Cant1 – Calcium activated nucleotidase 1, Cricetulus griseus [G3H3E3]

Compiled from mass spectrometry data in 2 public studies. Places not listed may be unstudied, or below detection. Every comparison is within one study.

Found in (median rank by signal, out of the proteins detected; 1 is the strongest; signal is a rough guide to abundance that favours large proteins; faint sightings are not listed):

* CHO-K1GS cells | #1400 of 4700 (1 study)
* CHO-K1 cells | #2500 of 5000 (2 studies, 2000 to 3000)

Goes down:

* stationary phase (168 h) vs exponential growth phase (96 h), in non-antibody-producing CHO-K1GS cells grown in shake-flask culture: 2.2× (n=4)